# PE O-42:4

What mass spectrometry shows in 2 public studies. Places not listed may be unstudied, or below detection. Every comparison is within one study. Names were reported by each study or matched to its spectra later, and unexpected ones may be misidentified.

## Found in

- frontal cortex (Homo sapiens): 1 study
- liver (Mus musculus): 1 study

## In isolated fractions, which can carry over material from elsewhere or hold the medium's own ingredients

- frontal cortex, extracellular vesicles (Homo sapiens): 1 study